## SM 36:0;O3

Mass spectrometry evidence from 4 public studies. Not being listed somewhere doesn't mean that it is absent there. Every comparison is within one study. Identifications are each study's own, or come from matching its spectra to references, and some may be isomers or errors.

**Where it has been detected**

  whole body (Haemonchus contortus) | 1 study
  blood plasma (Homo sapiens) | 1 study
  liver (Mus musculus) | 1 study
  brain (Mus musculus) | 1 study
  optic chiasm (Xenopus laevis) | 1 study